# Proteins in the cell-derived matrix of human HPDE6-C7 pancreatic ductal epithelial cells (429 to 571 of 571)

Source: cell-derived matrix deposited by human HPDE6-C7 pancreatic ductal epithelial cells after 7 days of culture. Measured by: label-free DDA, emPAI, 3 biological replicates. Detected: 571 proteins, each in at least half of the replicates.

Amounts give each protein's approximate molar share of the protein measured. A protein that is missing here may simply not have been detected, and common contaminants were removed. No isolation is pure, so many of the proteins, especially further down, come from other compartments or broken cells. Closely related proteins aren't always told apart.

429. CSNK1A1	150 ppm, detected in 2 of 3, annotated in: cytoplasm and cytoskeleton
430. GPI	150 ppm, annotated in: cytoplasm and secreted
431. SNRPB	150 ppm, detected in 2 of 3, annotated in: cytoplasm and cytosol
432. PTBP1	150 ppm, annotated in: nucleus
433. PLAU	150 ppm, detected in 2 of 3, annotated in: secreted
434. SARS1	150 ppm, annotated in: cytoplasm and nucleus
435. PSMC5	150 ppm, detected in 2 of 3, annotated in: cytoplasm and nucleus
436. ALDH1A2	150 ppm, detected in 2 of 3, annotated in: cytoplasm
437. GOT1	150 ppm, annotated in: cytoplasm
438. PABPC1	150 ppm, detected in 2 of 3, annotated in: cytoplasm and stress granule
439. G6PD	140 ppm, annotated in: cytoplasm and cytosol
440. WNT10A	140 ppm, detected in 2 of 3, annotated in: secreted and extracellular space
441. ACO1	140 ppm, annotated in: cytoplasm and cytosol
442. BPNT1	140 ppm, detected in 2 of 3
443. GFPT1	140 ppm
444. HNRNPR	140 ppm, annotated in: nucleus and microsome
445. NOL10	140 ppm, detected in 2 of 3, annotated in: nucleus and nucleolus
446. TARS1	140 ppm, annotated in: cytoplasm
447. HSPA4	140 ppm, annotated in: cytoplasm
448. SLC1A5	130 ppm, detected in 2 of 3, annotated in: cell membrane and melanosome
449. B3GNT5	130 ppm, detected in 2 of 3, annotated in: Golgi
450. NIPSNAP1	130 ppm, detected in 2 of 3, annotated in: mitochondrion
451. IPO5	130 ppm, annotated in: cytoplasm and nucleus
452. ACLY	130 ppm, annotated in: cytoplasm and cytosol
453. PSMD1	130 ppm
454. EEF1D	130 ppm, detected in 2 of 3, annotated in: nucleus
455. GALE	130 ppm, detected in 2 of 3
456. FBL	130 ppm, detected in 2 of 3, annotated in: nucleus and nucleolus
457. PSMC4	130 ppm, detected in 2 of 3, annotated in: cytoplasm and nucleus
458. GNA13	130 ppm, detected in 2 of 3, annotated in: cell membrane and melanosome
459. COL4A1	130 ppm, annotated in: secreted and extracellular space
460. HNRNPM	130 ppm, annotated in: nucleus and nucleolus
461. ARPC1B	130 ppm, detected in 2 of 3, annotated in: cytoplasm and cytoskeleton
462. CTNNA1	120 ppm, annotated in: cytoplasm and cytoskeleton
463. RSL1D1	120 ppm, annotated in: nucleus and nucleolus
464. GARS1	120 ppm, annotated in: cytoplasm and cell projection
465. PABPC4	120 ppm, annotated in: cytoplasm
466. AP2A1	120 ppm, annotated in: cell membrane and membrane
467. DDX6	120 ppm, annotated in: cytoplasm and p-body
468. GNL3	120 ppm, annotated in: nucleus and nucleolus
469. PDGFC	120 ppm, detected in 2 of 3, annotated in: cytoplasm and cytosol
470. ERLIN1	120 ppm, detected in 2 of 3, annotated in: endoplasmic reticulum
471. PKP1	120 ppm, annotated in: cell junction and desmosome
472. SLC7A5	120 ppm, detected in 2 of 3, annotated in: apical cell membrane and cell membrane
473. MARS1	120 ppm, annotated in: cytoplasm and cytosol
474. PSME2	120 ppm, detected in 2 of 3
475. NIPSNAP2	120 ppm, detected in 2 of 3, annotated in: mitochondrion
476. SFPQ	110 ppm, annotated in: nucleus and cytoplasm
477. HYOU1	110 ppm, annotated in: endoplasmic reticulum
478. GOT2	110 ppm, annotated in: mitochondrion and cell membrane
479. GANAB	110 ppm, annotated in: endoplasmic reticulum and Golgi
480. NSDHL	110 ppm, detected in 2 of 3, annotated in: endoplasmic reticulum and lipid droplet
481. SRP68	110 ppm, annotated in: cytoplasm and nucleus
482. SCPEP1	110 ppm, detected in 2 of 3, annotated in: secreted
483. CDH1	110 ppm, annotated in: cell junction and adherens junction
484. BCAM	110 ppm, annotated in: cell membrane
485. PDIA3	110 ppm, annotated in: endoplasmic reticulum and melanosome
486. FAT2	110 ppm, annotated in: cell membrane and cell junction
487. OAT	110 ppm, detected in 2 of 3, annotated in: mitochondrion
488. SQOR	100 ppm, annotated in: mitochondrion
489. PSMC2	100 ppm, annotated in: cytoplasm
490. QSOX1	100 ppm, annotated in: Golgi and secreted
491. PPP2R5E	100 ppm, detected in 2 of 3, annotated in: cytoplasm
492. RRP12	100 ppm, annotated in: nucleus and nucleolus
493. ACOT7	100 ppm, detected in 2 of 3, annotated in: cytoplasm and cytosol
494. CAPN1	98 ppm, annotated in: cytoplasm and cell membrane
495. PSMD2	96 ppm
496. VPS35	95 ppm, annotated in: cytoplasm and membrane
497. EPHA2	95 ppm, detected in 2 of 3, annotated in: cell membrane and cell projection
498. SND1	94 ppm, annotated in: cytoplasm and nucleus
499. TRIM28	94 ppm, annotated in: nucleus
500. TOR3A	93 ppm, detected in 2 of 3, annotated in: cytoplasm and endoplasmic reticulum
501. COPA	92 ppm, annotated in: cytoplasm and Golgi
502. RPN2	92 ppm, detected in 2 of 3, annotated in: endoplasmic reticulum
503. NT5E	91 ppm, annotated in: cell membrane
504. IGSF1	90 ppm, annotated in: membrane and secreted
505. FLNA	90 ppm, annotated in: cytoplasm and cell cortex
506. KIF23	87 ppm, detected in 2 of 3, annotated in: nucleus and cytoplasm
507. HK1	87 ppm, annotated in: mitochondrion and cytoplasm
508. IPO7	87 ppm, annotated in: cytoplasm and nucleus
509. SYNCRIP	86 ppm, detected in 2 of 3, annotated in: cytoplasm and microsome
510. PRPF8	86 ppm, detected in 2 of 3, annotated in: nucleus
511. IMPDH2	86 ppm, detected in 2 of 3, annotated in: cytoplasm and nucleus
512. EPB41L4B	86 ppm, detected in 2 of 3, annotated in: cytoplasm and cell junction
513. DHX15	85 ppm, annotated in: nucleus and nucleolus
514. DIPK2A	84 ppm, detected in 2 of 3, annotated in: cytoplasmic vesicle and copi-coated vesicle
515. GTPBP4	83 ppm, annotated in: nucleus and nucleolus
516. TOP1	81 ppm, annotated in: nucleus and nucleolus
517. FARSB	81 ppm, annotated in: cytoplasm
518. LMAN1	80 ppm, detected in 2 of 3, annotated in: endoplasmic reticulum and Golgi
519. LRPPRC	79 ppm, annotated in: mitochondrion and nucleus
520. MTHFD1	78 ppm, annotated in: cytoplasm
521. NCL	77 ppm, detected in 2 of 3, annotated in: nucleus and nucleolus
522. ACTN1	75 ppm, detected in 2 of 3, annotated in: cytoplasm and cytoskeleton
523. COPB1	74 ppm, annotated in: cytoplasm and Golgi
524. PLOD1	72 ppm, annotated in: rough endoplasmic reticulum membrane
525. RNH1	72 ppm, detected in 2 of 3, annotated in: cytoplasm and nucleus
526. CPNE3	72 ppm, detected in 2 of 3, annotated in: nucleus and cytoplasm
527. STT3A	71 ppm, detected in 2 of 3, annotated in: endoplasmic reticulum
528. DNM1L	71 ppm, detected in 2 of 3, annotated in: cytoplasm and cytosol
529. SUPT16H	69 ppm, annotated in: nucleus and chromosome
530. SEMA3C	69 ppm, detected in 2 of 3, annotated in: secreted
531. NOL6	68 ppm, detected in 2 of 3, annotated in: nucleus and nucleolus
532. UBA2	68 ppm, detected in 2 of 3, annotated in: cytoplasm and nucleus
533. SRPRA	68 ppm, detected in 2 of 3, annotated in: endoplasmic reticulum
534. NSF	68 ppm, detected in 2 of 3, annotated in: cytoplasm
535. SART3	68 ppm, annotated in: nucleus and nucleoplasm
536. GSN	67 ppm, detected in 2 of 3, annotated in: cytoplasm and cytoskeleton
537. TLN1	66 ppm, annotated in: cell projection and ruffle membrane
538. LDLR	65 ppm, annotated in: cell membrane and membrane
539. VARS1	65 ppm, detected in 2 of 3
540. XRCC5	65 ppm, detected in 2 of 3, annotated in: nucleus and nucleolus
541. PRKDC	64 ppm, annotated in: nucleus and nucleolus
542. MATR3	62 ppm, detected in 2 of 3, annotated in: nucleus
543. LAMB2	62 ppm, annotated in: secreted and extracellular space
544. USO1	60 ppm, annotated in: cytoplasm and cytosol
545. SNRNP200	60 ppm, detected in 2 of 3, annotated in: nucleus
546. IARS1	59 ppm, annotated in: cytoplasm and cytosol
547. RNPEP	59 ppm, detected in 2 of 3, annotated in: secreted
548. CADPS	59 ppm, annotated in: synapse and cytoplasmic vesicle
549. DDX1	58 ppm, detected in 2 of 3, annotated in: nucleus and cytoplasm
550. SRP72	58 ppm, detected in 2 of 3, annotated in: cytoplasm and endoplasmic reticulum
551. EIF3CL	57 ppm, detected in 2 of 3, annotated in: cytoplasm
552. FTSJ3	55 ppm, detected in 2 of 3, annotated in: nucleus and nucleolus
553. EPRS1	53 ppm, annotated in: cytoplasm and cytosol
554. PTPRF	52 ppm, annotated in: membrane
555. STXBP1	51 ppm, detected in 2 of 3, annotated in: cytoplasm and cytosol
556. ATP2A2	51 ppm, detected in 2 of 3, annotated in: endoplasmic reticulum and sarcoplasmic reticulum membrane
557. LARS1	49 ppm, annotated in: cytoplasm
558. ABCD3	48 ppm, detected in 2 of 3, annotated in: peroxisome
559. CTNND1	47 ppm, detected in 2 of 3, annotated in: cell junction and adherens junction
560. TFRC	47 ppm, detected in 2 of 3, annotated in: cell membrane and melanosome
561. EIF3A	46 ppm, annotated in: cytoplasm
562. FAM83H	44 ppm, detected in 2 of 3, annotated in: cytoplasm and cytoskeleton
563. NAA15	44 ppm, detected in 2 of 3, annotated in: cytoplasm and nucleus
564. CD109	43 ppm, detected in 2 of 3, annotated in: cell membrane
565. FBLN2	42 ppm, detected in 2 of 3, annotated in: secreted and extracellular space
566. NACA	38 ppm, annotated in: cytoplasm and nucleus
567. DHX9	35 ppm, detected in 2 of 3, annotated in: nucleus and nucleoplasm
568. MYBBP1A	34 ppm, detected in 2 of 3, annotated in: cytoplasm and nucleus
569. EPPK1	30 ppm, annotated in: cytoplasm and cytoskeleton
570. SF3B1	29 ppm, detected in 2 of 3, annotated in: nucleus
571. AHNAK	5.4 ppm, detected in 2 of 3, annotated in: nucleus